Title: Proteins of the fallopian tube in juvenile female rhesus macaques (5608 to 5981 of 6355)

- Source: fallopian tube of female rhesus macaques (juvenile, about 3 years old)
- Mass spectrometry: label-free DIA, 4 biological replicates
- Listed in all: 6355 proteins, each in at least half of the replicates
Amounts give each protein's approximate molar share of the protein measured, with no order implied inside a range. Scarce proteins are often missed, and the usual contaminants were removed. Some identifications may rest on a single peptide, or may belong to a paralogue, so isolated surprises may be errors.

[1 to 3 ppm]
gene or accession	accession	name
A0A0H4LDQ5	A0A0H4LDQ5	Immunglobulin light chain variable region
A0A0H4LFQ9	A0A0H4LFQ9	Immunglobulin light chain variable region
A0A1D5Q2Q1	A0A1D5Q2Q1	
A0A1D5Q2U9	A0A1D5Q2U9	
A0A1D5Q3J7	A0A1D5Q3J7	
A0A1D5Q3U6	A0A1D5Q3U6	
A0A1D5Q3X8	A0A1D5Q3X8	
A0A1D5Q4P9	A0A1D5Q4P9	
A0A1D5Q546	A0A1D5Q546	
A0A1D5Q570	A0A1D5Q570	
A0A1D5Q5U3	A0A1D5Q5U3	
A0A1D5Q7T7	A0A1D5Q7T7	
A0A1D5QAJ8	A0A1D5QAJ8	
A0A1D5QAV8	A0A1D5QAV8	
A0A1D5QBM6	A0A1D5QBM6	
A0A1D5QBT4	A0A1D5QBT4	
A0A1D5QEF8	A0A1D5QEF8	
A0A1D5QEJ4	A0A1D5QEJ4	
A0A1D5QEW8	A0A1D5QEW8	
A0A1D5QFL0	A0A1D5QFL0	
A0A1D5QFW4	A0A1D5QFW4	
A0A1D5QGJ3	A0A1D5QGJ3	
A0A1D5QGY4	A0A1D5QGY4	
A0A1D5QJ08	A0A1D5QJ08	
A0A1D5QJ49	A0A1D5QJ49	
A0A1D5QL50	A0A1D5QL50	
A0A1D5QNM6	A0A1D5QNM6	
A0A1D5QRF2	A0A1D5QRF2	
A0A1D5QRV5	A0A1D5QRV5	
A0A1D5QSW9	A0A1D5QSW9	
A0A1D5QUL1	A0A1D5QUL1	
A0A1D5R218	A0A1D5R218	
A0A1D5R300	A0A1D5R300	
A0A1D5R9R3	A0A1D5R9R3	
A0A1D5RAE4	A0A1D5RAE4	
A0A1D5RCI4	A0A1D5RCI4	
A0A1D5RE15	A0A1D5RE15	
A0A1D5REZ9	A0A1D5REZ9	
A0A1D5RFB4	A0A1D5RFB4	
A0A1D5RGK5	A0A1D5RGK5	
ABCC1	F6WW02	Multidrug resistance-associated protein 1
ABCF3	A0A1D5QXH3	ATP binding cassette subfamily F member 3
ABITRAM	F6Z045	Protein Abitram
ACBD5	F7FYH0	Acyl-CoA-binding domain-containing protein 5
ACBD6	A0A1D5QZY3	Acyl-CoA-binding domain-containing protein 6
ACOT8	F7G1E9	Acyl-coenzyme A thioesterase 8
ADGB	F6TE96	Androglobin
ADHFE1	F6T885	Hydroxyacid-oxoacid transhydrogenase, mitochondrial
ADIH	A0A3B0IXM6	Adiponectin H
AFTPH	F7H927	Aftiphilin
AGTRAP	A0A1D5REK8	Angiotensin II receptor associated protein
AKAP14	F7EB30	A-kinase anchoring protein 14
AKR1C4	F6QXX0	Aldo-keto reductase family 1, member C2
AKT1S1	F6PK02	AKT1 substrate 1
ALKBH4	F7GYC6	AlkB homolog 4, lysine demethylase
AMOTL1	F6ZAT7	Angiomotin like 1
AMPD3	A0A1D5Q0J6	AMP deaminase
ANKS1A	A0A1D5QT67	Ankyrin repeat and SAM domain-containing protein 1A
ANKZF1	F7GE43	tRNA endonuclease ANKZF1
ANTXR2	F6U3S4	Anthrax toxin receptor
AP1G2	F6XJX0	AP-1 complex subunit gamma
AP3M2	F7BHX4	Adaptor related protein complex 3 subunit mu 2
APBB1	F6YEG9	Amyloid beta protein binding family B member 1
ARG1	F6ULL5	Arginase
ARHGAP12	F6SEY9	Rho GTPase-activating protein 12
ARSB	A0A1D5RJP5	Arylsulfatase B
ATP11C	F7EFZ5	Phospholipid-transporting ATPase
ATP2B2	F7G362	Calcium-transporting ATPase
ATRN	F6X848	Attractin
ATXN1	F7H1M4	Ataxin 1
AVIL	F7GJN7	Advillin
B3GAT3	A0A1D5QBV5	Galactosylgalactosylxylosylprotein 3-beta-glucuronosyltransferase
BCAS3	A0A1D5QBR4	BCAS3 microtubule associated cell migration factor
BIRC2	A0A1D5QAD5	Baculoviral IAP repeat containing 2
BIRC6	F7HH34	Dual E2 ubiquitin-conjugating enzyme/E3 ubiquitin-protein ligase BIRC6
BMP2K	F6U9P8	non-specific serine/threonine protein kinase
BRD8	F7CSG2	Bromodomain-containing protein 8
BRF1	F6RDQ4	Transcription factor IIIB 90 kDa subunit
C4BPB	F6XIH5	Complement component 4 binding protein beta
C7orf28B	H9FVN6	Vacuolar fusion protein CCZ1 homolog-like
CABLES1	F7BXN6	Cdk5 and Abl enzyme substrate 1
CALCOCO1	F7AA22	Calcium-binding and coiled-coil domain-containing protein 1
CAMK1D	A0A1D5R2J9	calcium/calmodulin-dependent protein kinase
CAMSAP3	F6Z2X1	Calmodulin regulated spectrin associated protein family member 3
CARMIL1	F7HSJ9	Capping protein regulator and myosin 1 linker 1
CASC3	A0A1D5QGZ6	Protein CASC3
CBS	F7H3T2	Cystathionine beta-synthase
CBX8	H9ZBK9	Chromobox 8
CCDC103	F6ZND6	Coiled-coil domain containing 103
CCDC157	F7HJ61	Coiled-coil domain containing 157
CCDC186	G7N162	CTCL tumor antigen L14-2
CCDC81	A0A1D5Q7S8	Coiled-coil domain containing 81
CD5L	F7FUB7	CD5 molecule like
CDC42BPG	F6Z971	Serine/threonine-protein kinase MRCK gamma
CDK16	A0A1D5RCY0	cyclin-dependent kinase
CEBPZ	F7GTT7	CCAAT/enhancer-binding protein zeta
CEP68	F6PKJ1	Centrosomal protein of 68 kDa
CEP78	A0A1D5QWU0	Centrosomal protein of 78 kDa
CFAP210	F7GM48	Cilia and flagella associated protein 210
CFAP58	F6SPQ7	Cilia and flagella associated protein 58
CFAP90	F6Y2K9	Cilia and flagella associated protein 90
CHD2	G7MW02	Chromodomain helicase DNA binding protein 2
CHMP2B	F7GEL2	Charged multivesicular body protein 2B
CLGN	F6ZBR0	Calmegin
CLPTM1L	F7CT38	Lipid scramblase CLPTM1L
CLSTN1	F7HLC4	Beta-catenin-interacting protein 1
CNST	F6W7Z8	Consortin, connexin sorting protein
COG1	F7C2K0	Conserved oligomeric Golgi complex subunit 1
CYRIA	F6UFH8	CYFIP related Rac1 interactor A
DHX37	F7F112	DEAH-box helicase 37
DMWD	F7GBY5	Myotonin-protein kinase
DNAH7	F6WDB9	Dynein axonemal heavy chain 7
DNTTIP1	F7G203	Deoxynucleotidyltransferase terminal-interacting protein 1
DYNLT3	F6X6W3	Dynein light chain Tctex-type 3
EGK_02883	G7N3G3	Tankyrase 1-binding protein C-terminal domain-containing protein
EGK_03188	G7N4E1	Selenoprotein O
EGK_03921	G7N7M5	Rab-3A-interacting protein
EGK_04242	G7N5S1	Serine/threonine-protein kinase TAO3
EGK_05478	G7NAF2	Lysyl oxidase homolog
EGK_05659	G7NAW0	E3 SUMO-protein ligase RanBP2
EGK_07164	G7NEV5	Protein PAXX
EGK_07520	G7NEZ8	Tudor domain-containing protein 7
EGK_08278	G7NJ35	Large ribosomal subunit protein uL22
EGK_09503	G7NK83	Proteasome assembly chaperone 2
EGK_09800	G7NKB3	Putative ribosome-binding factor A, mitochondrial
EGK_09969	G7NMJ4	tRNA-dihydrouridine(47) synthase [NAD(P)(+)]
EGK_10361	G7NNH1	GATA-type domain-containing protein
EGK_10754	G7NMX8	DNA-directed RNA polymerase I subunit RPA34
EGK_11230	G7MK11	C1q domain-containing protein
EGK_11803	G7MJ22	GRIP domain-containing protein
EGK_12312	G7NQF2	Mesothelin
EGK_13890	G7MLR9	D-ribitol-5-phosphate cytidylyltransferase
EGK_13943	G7MLW6	Peroxisomal ATPase PEX1
EGK_14564	G7MR41	Histone H2B
EGK_15412	G7MQN7	Radial spoke head component 4A
EGK_17836	G7MVY6	CREB-regulated transcription coactivator 3
EGK_18301	G7MYB8	Protein PALS1
EGK_18578	F6R4J7	tRNA (adenine(58)-N(1))-methyltransferase catalytic subunit TRMT61A
EGK_18863	G7MZ51	Transforming acidic coiled-coil-containing protein C-terminal domain-containing protein
EGK_20513	G7NRG2	Eukaryotic peptide chain release factor GTP-binding subunit ERF3B
EMC7	F7GVU4	Endoplasmic reticulum membrane protein complex subunit 7
ESAM	F6THA2	Endothelial cell-selective adhesion molecule
ETV6	G7N675	Transcription factor ETV6
F6PY57	F6PY57	
F6Q8F4	F6Q8F4	
F6T6V4	F6T6V4	
F6WRV0	F6WRV0	
F6XBW2	F6XBW2	
F6Y9C8	F6Y9C8	
F6YF69	F6YF69	Uncharacterized protein
F6ZD87	F6ZD87	Interferon-induced transmembrane protein 3
F6ZH99	F6ZH99	
F7A4L9	F7A4L9	
F7A6C9	F7A6C9	
F7DDD4	F7DDD4	
F7E7A7	F7E7A7	
F7F0T6	F7F0T6	
F7FBQ2	F7FBQ2	
F7FDP9	F7FDP9	
F7G329	F7G329	
F7GHV7	F7GHV7	
F7GI31	F7GI31	
F7GWG0	F7GWG0	
F7GYD1	F7GYD1	
F7H813	F7H813	
F7HPK4	F7HPK4	
FAM89B	H9YYZ3	Mammary tumor virus receptor homolog 1 isoform 3
FAM8A1	F6V9F3	Family with sequence similarity 8 member A1
FAM98C	H9H463	Family with sequence similarity 98 member C
FBXO4	F6Z9D2	F-box only protein 4
FBXW8	F6VIL8	F-box/WD repeat-containing protein 8
FGD4	A0A1D5R445	FYVE, RhoGEF and PH domain containing 4
FHL5	F7F0V6	Four and a half LIM domains protein 5
FKBP7	F6WMN0	peptidylprolyl isomerase
FMN2	H9FF00	Formin-2
GALNT12	F7BMV2	Polypeptide N-acetylgalactosaminyltransferase
GGA3	A0A1D5QCA3	Golgi associated, gamma adaptin ear containing, ARF binding protein 3
GGT1	H9H2T4	Gamma-glutamyltransferase 1
GOLPH3L	F7B4L7	Golgi phosphoprotein 3-like
GPKOW	F7D1Q6	G-patch domain and KOW motifs-containing protein
GTF2H2	A0A1D5R2W9	General transcription factor IIH subunit
H9FXX3	H9FXX3	
H9G187	H9G187	
HAMP	F6WA25	Hepcidin antimicrobial peptide
HECA	F6U5H3	Hdc homolog, cell cycle regulator
HOATZ	F7EB55	Cilia- and flagella-associated protein HOATZ
HOXC8	F6R6W9	Homeobox C8
HPF1	F6S3H7	Histone PARylation factor 1
HVCN1	A0A1D5RHL6	Voltage-gated hydrogen channel 1
HYDIN	F6VSU6	HYDIN axonemal central pair apparatus protein
HYPK	G7MX15	Huntingtin interacting protein K
IFT43	H9FPF8	Intraflagellar transport 43
IGSF21	F7FP76	Immunoglobulin superfamily member 21
IKBKG	F7GMH1	NF-kappa-B essential modulator
INPP4A	A0A1D5RJN6	Inositol polyphosphate-4-phosphatase type I A
INPP5E	F6Y5X8	Phosphatidylinositol polyphosphate 5-phosphatase type IV
INPP5F	F7FMT2	Inositol polyphosphate-5-phosphatase F
IQUB	F7BZH2	IQ motif and ubiquitin domain containing
ITSN2	A0A1D5Q404	Intersectin 2
JAK3	F7GS58	non-specific protein-tyrosine kinase
JMY	A0A1D5R8P2	Junction mediating and regulatory protein, p53 cofactor
KATNIP	F6Q0P7	Katanin interacting protein
KCMF1	H9FXB2	E3 ubiquitin-protein ligase KCMF1
KIAA0319L	F7G1C0	KIAA0319 like
KIAA2013	F7FF73	KIAA2013
KLHL41	F7B395	BBSome complex member BBS5
LACTB	F7EXQ6	Serine beta-lactamase-like protein LACTB, mitochondrial
LETMD1	F7FJS1	LETM1 domain containing 1
LMO7	F7BN49	LIM domain 7
LOC697670	F7GWW0	Endosome/lysosome-associated apoptosis and autophagy regulator 1
LOC719262	A0A1D5R2G0	DNA polymerase
LOXL1	F6Q5T0	protein-lysine 6-oxidase
LPGAT1	F7D1M7	Lysophosphatidylglycerol acyltransferase 1
LYAR	F7DZD6	Cell growth-regulating nucleolar protein
LYNX1	P0DP62	Ly-6/neurotoxin-like protein 1
LYSMD2	H9FSH5	LysM and putative peptidoglycan-binding domain-containing protein 2
Mamu-I	A0A1G4P1D3	MHC class I protein
MAN1B1	F7GR74	alpha-1,2-Mannosidase
MAP6	I2CU21	Microtubule-associated protein 6 isoform 2
MBLAC2	H9YVK9	Acyl-coenzyme A thioesterase MBLAC2
MED15	F6QGI0	Mediator of RNA polymerase II transcription subunit 15
MED17	F7GST6	Mediator of RNA polymerase II transcription subunit 17
MED4	A0A1D5QCL7	Mediator of RNA polymerase II transcription subunit 4
MED6	A0A1D5QU69	Mediator of RNA polymerase II transcription subunit 6
MEF2B	A0A1D5R9Y5	Myocyte enhancer factor 2B
MKS1	A0A1D5QYG3	MKS transition zone complex subunit 1
MMRN1	F6RIY8	Multimerin-1
MON1A	A0A1D5QTN8	Vacuolar fusion protein MON1 homolog
MPG	A0A1D5Q2M4	DNA-3-methyladenine glycosylase
MPO	F7BAA9	Myeloperoxidase
MRPL33	F7FM50	Large ribosomal subunit protein bL33m
MRPS21	G7MDH3	28S ribosomal protein S21, mitochondrial
MRTO4	F7HJV5	Ribosome assembly factor mrt4
MTHFR	F7CI98	Methylenetetrahydrofolate reductase
MTIF3	F7FGJ0	Translation initiation factor IF-3, mitochondrial
MVB12B	A0A1D5Q296	Multivesicular body subunit 12B
MYCBP2	A0A1D5R2D2	RCR-type E3 ubiquitin transferase
MZT1	G7NJF0	Mitotic-spindle organizing protein 1
NAA35	F7FX53	N-alpha-acetyltransferase 35, NatC auxiliary subunit
NADSYN1	F7B8T2	Glutamine-dependent NAD(+) synthetase
NAT9	A0A1D5RCF8	N-acetyltransferase 9
NOL3	F6UJ43	Nucleolar protein 3
NOP14	A0A1D5RL48	NOP14 nucleolar protein
NPHP4	F7GCZ7	Nephrocystin 4
NT5DC1	F7G2B7	5'-nucleotidase domain-containing protein 1
ORMDL1	F7D5L1	ORM1-like protein
OSBPL9	F6R3Q2	Oxysterol-binding protein
OTUD7B	F7BEE5	OTU domain-containing protein 7B
PALD1	F7E3N5	Paladin
PAM	F7BDW8	Peptidylglycine alpha-amidating monooxygenase
PANK2	F7FW50	pantothenate kinase
PASK	H9FRT7	PAS domain-containing serine/threonine-protein kinase
PATL1	F7HUF8	Protein PAT1 homolog 1
PDE1C	F7GS22	Phosphodiesterase
PFKFB2	A0A1D5R0P3	6-phosphofructo-2-kinase/fructose-2,6-bisphosphatase 2
PHF23	F7D0J7	PHD finger protein 23
PI15	F7GZU6	Peptidase inhibitor 15
PIGR	F6WY82	Polymeric immunoglobulin receptor
PIGU	F6UA73	Phosphatidylinositol glycan anchor biosynthesis class U
PLBD2	F6Z3Z9	Phospholipase B-like
PLCL1	A0A1D5QM98	Phosphoinositide phospholipase C
PLEKHG3	A0A1D5RH43	Pleckstrin homology and RhoGEF domain containing G3
PLXNA1	A0A1D5RIA5	Plexin-A1
PLXNC1	A0A1D5QHF5	Plexin C1
PNMA1	F7CEG4	PNMA family member 1
POF1B	F7GSR5	POF1B actin binding protein
POLD2	F6PLY1	DNA polymerase delta subunit 2
POLG2	F7A977	DNA polymerase subunit gamma-2
POLQ	A0A1D5QQG1	DNA polymerase theta
POLR3F	F6XKX0	DNA-directed RNA polymerase III subunit RPC6
PPP1CC	F7GFT6	Serine/threonine-protein phosphatase
PPP2R3C	G7MXG3	Serine/threonine-protein phosphatase 2A regulatory subunit B'' subunit gamma
PPP6R2	A0A1D5QL01	Protein phosphatase 6 regulatory subunit 2
PRKCH	F7BAN8	Protein kinase C
PRKCI	A0A1D5RJL1	Protein kinase C
PRMT6	F7H1A9	Protein arginine N-methyltransferase 6
PRR36	F7AVI8	Proline rich 36
PSMG1	F6TGK5	Proteasome assembly chaperone 1
PUS7	A0A1D5R820	Pseudouridylate synthase 7 homolog
PXDN	A0A1D5RL77	Peroxidasin
RANBP6	H9FSX5	Ran-binding protein 6
RASSF8	F7A7V4	Ras association domain family member 8
RETREG2	F6RA11	Reticulophagy regulator family member 2
RFXAP	F6YCS0	Regulatory factor X-associated protein
RGS22	F6QEJ0	Regulator of G-protein signaling 22
RHPN2	F6XDY7	Rhophilin-2
RICTOR	F7GUW7	RPTOR independent companion of MTOR complex 2
RNF220	F7HTD9	E3 ubiquitin-protein ligase RNF220
RPS6KA1	A0A1D5QBJ3	non-specific serine/threonine protein kinase
RRP15	F6ZJY2	RRP15-like protein
RSRC1	F7C7K4	Arginine and serine rich coiled-coil 1
RTN2	F6Z8C4	Reticulon
SCLT1	A0A1D5RCV8	Sodium channel and clathrin linker 1
SCRN3	A0A1D5QHT0	Secernin 3
SCYL2	F7HDE5	SCY1-like protein 2
SERPINA7	F7DIN9	Alpha-1-antitrypsin
SESTD1	F7CB80	SEC14 domain and spectrin repeat-containing protein 1
SIN3B	F6YZ56	Paired amphipathic helix protein Sin3b
SIRT1	F7FBX2	protein acetyllysine N-acetyltransferase
SLC1A5	A0A1D5RHS0	Amino acid transporter
SLC27A3	F7D3J7	long-chain-fatty-acid--CoA ligase
SLC27A4	G7NFS5	Arachidonate--CoA ligase
SLC30A1	F6TFE8	Uncharacterized protein
SLC39A14	A0A1D5Q778	Metal cation symporter ZIP14
SMC2	F6VS74	Structural maintenance of chromosomes protein
SMPD1	F7C9N4	Sphingomyelin phosphodiesterase
SNX11	F7BF03	Sorting nexin-11
SNX32	F6RB92	Sorting nexin
SNX4	F6TZZ6	Sorting nexin-4
SNX8	A0A1D5QR07	Sorting nexin-8
SOAT1	A0A1D5QIZ8	O-acyltransferase
SPATS2	A0A1D5Q1W0	Spermatosis associated serine rich 2
SPATS2L	A0A1D5Q2L8	SPATS2-like protein isoform a
SPEG	F7ERP9	Striated muscle enriched protein kinase
SPEN	A0A1D5R6E8	Msx2-interacting protein
STARD10	A0A1D5RCW9	StAR related lipid transfer domain containing 10
STN1	F6PY41	CST complex subunit STN1
STX8	A0A1D5QV19	Syntaxin-8
SUGP1	F6ZCV4	SURP and G-patch domain-containing protein 1
SYNPO2	H9F421	Synaptopodin-2 isoform b
TAOK2	F6UD24	Serine/threonine-protein kinase TAO2
TARSL2	H9FPT2	threonine--tRNA ligase
TBC1D22A	A0A1D5QKI7	TBC1 domain family member 22A
TBC1D23	F7GGM6	TBC1 domain family member 23
TBC1D2B	A0A1D5QUC9	TBC1 domain family member 2B
TCEAL1	A2D671	Transcription elongation factor A protein-like 1
TCHP	G7N5F8	Trichoplein keratin filament-binding protein
TCN2	F7G1U8	Transcobalamin-2
TDP2	F6PMX6	Tyrosyl-DNA phosphodiesterase 2
TENT2	F6PQE7	polynucleotide adenylyltransferase
TEX26	F6QSL2	Testis expressed 26
TGFB2	F6ZJX4	Transforming growth factor beta
THADA	F6XSA4	tRNA (32-2'-O)-methyltransferase regulator THADA
TLK2	F6U958	non-specific serine/threonine protein kinase
TMCC3	A0A1D5Q3I0	Transmembrane and coiled-coil domain family 3
TMCO4	F7FSJ1	Transmembrane and coiled-coil domains 4
TMEM175	F7HE41	Endosomal/lysosomal proton channel TMEM175
TMEM63A	A0A1D5QTM5	Transmembrane protein 63A
TMEM94	F7H5Q4	Transmembrane protein 94
TOR1A	H9FQW3	Torsin
TPMT	F6TPF9	Thiopurine S-methyltransferase
TRAPPC13	F6WE11	Trafficking protein particle complex subunit 13
TRIO	F6SBV8	non-specific serine/threonine protein kinase
TRIP11	F7HFF2	Thyroid hormone receptor interactor 11
TRIP13	F7G4N1	Pachytene checkpoint protein 2 homolog
TRIP4	F6YS99	Activating signal cointegrator 1
TSPAN13	G7MLR5	Tetraspanin-13
TTC27	F7HF56	Tetratricopeptide repeat protein 27
TTC39B	A0A1D5Q781	Tetratricopeptide repeat protein 39B
TTI1	F6ZTW9	TELO2 interacting protein 1
UPRT	F7GXS8	Uracil phosphoribosyltransferase homolog
URB2	F6YMV8	URB2 ribosome biosis homolog
USP16	F6VN92	Ubiquitin carboxyl-terminal hydrolase 16
USP19	F7GZU8	Ubiquitin carboxyl-terminal hydrolase 19
UTP15	F7DXL1	U3 small nucleolar RNA-associated protein 15 homolog
UTP18	F7B7Q1	U3 small nucleolar RNA-associated protein 18 homolog
UTP23	F6YGH7	rRNA-processing protein UTP23 homolog
WASF3	F7DDF0	Wiskott-Aldrich syndrome protein family member
WASHC3	A0A1D5QMF4	WASH complex subunit 3
WDR47	F7H654	WD repeat domain 47
WDR75	F7FX33	WD repeat-containing protein 75
WDR83	F7BVY1	WD repeat domain-containing protein 83
WRAP73	G7MGI0	WD repeat-containing protein WRAP73
XIAP	H9FTU3	E3 ubiquitin-protein ligase XIAP
ZC3H7A	F6WWT4	Zinc finger CCCH-type containing 7A
ZER1	G7NFR5	Protein zer-1 homolog
ZFAND1	F7H7A9	Zinc finger AN1-type containing 1
ZMYM4	F7G1U3	Zinc finger MYM-type containing 4
ZMYND8	A0A1D5Q3H0	Zinc finger MYND-type containing 8
ZNF24	F7HLR2	Zinc finger protein 24
ZNF511	F6VEM4	Zinc finger protein 511
ZNF516	I0FK52	Zinc finger protein 516
ZNF592	F7CX13	Zinc finger protein 592
ZNF618	F6UQJ6	Zinc finger protein 618